Saccharomyces cerevisiae YTA12, Mitochondrial inner membrane m-AAA protease component YTA12

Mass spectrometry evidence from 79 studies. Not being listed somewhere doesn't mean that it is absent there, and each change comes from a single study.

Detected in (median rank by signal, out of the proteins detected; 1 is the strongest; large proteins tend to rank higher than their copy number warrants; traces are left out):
• colonies [rank 1000 of 2500 (1 study)]
• cultured cells [rank 1200 of 3400 (62 studies, middle half 960 to 1600)]
• meiotic cells [rank 1300 of 2600 (1 study)]

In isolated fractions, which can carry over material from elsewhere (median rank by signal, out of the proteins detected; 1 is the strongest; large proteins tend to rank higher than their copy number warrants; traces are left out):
• cultured cells, carbonate-washed membranes [rank 100 of 2900 (1 study)]
• cultured cells, ER membranes, Elo3 immunoisolation [rank 160 of 2100 (1 study)]
• cultured cells, vacuolar membrane [rank 300 of 2600 (1 study)]
• cultured cells, mitochondria [rank 320 of 2600 (7 studies, 62 to 480)]
• cultured cells, crude membranes [rank 380 of 3500 (1 study)]
• cultured cells, nucleus [rank 470 of 3400 (2 studies, 190 to 740)]
• cultured cells, 3,000 g pellet [rank 620 of 3900 (1 study)]
• cultured cells, ER membranes, Rtn1 immunoisolation [rank 430 of 1600 (1 study)]
• cultured cells, 1,000 g pellet [rank 710 of 3900 (1 study)]
• cultured cells, ribosomes [rank 540 of 1900 (1 study)]
• cultured cells, chromatin [rank 1000 of 4300 (2 studies, 930 to 1100)]
• cultured cells, insoluble fraction [rank 860 of 3000 (2 studies, 800 to 920)]

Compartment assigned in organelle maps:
• mitochondrion [yeast cells]

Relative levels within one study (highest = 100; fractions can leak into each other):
• fractions of cultured cells: carbonate-washed membranes 100, ER membranes, Rtn1 immunoisolation 66, crude membranes 42, whole 30
• fractions of cultured cells: 100 kDa filter retentate 100, 30 kDa filter retentate 11
• fractions of cultured cells: 3,000 g pellet 100, 1,000 g pellet 79, 6,000 g pellet 16, 78,000 g pellet 2, down to 12,000 g pellet 1

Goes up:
• ethanol vs glucose as carbon source, wild type, in Saccharomyces cerevisiae cells: 1.9x (n=4)

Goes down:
• spe1 deletion vs wild type, both under 6 h nitrogen starvation, in Saccharomyces cerevisiae BY4741 yeast cells: 1.7x (n=4)
• 37 °C vs 23 °C in wild type, in mitochondria isolated from Saccharomyces cerevisiae YPH499 cells: 1.6x (n=4)

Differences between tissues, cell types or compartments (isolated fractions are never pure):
• Elo3-isolated ER membranes vs whole cell lysate, in Saccharomyces cerevisiae cells expressing Elo3 bait grown in SCD complete medium: 3.4x higher (n=3)
• Rtn1-isolated ER membranes vs whole cell lysate, in Saccharomyces cerevisiae cells expressing Rtn1 bait grown in SCD complete medium: 3.6x higher (n=3)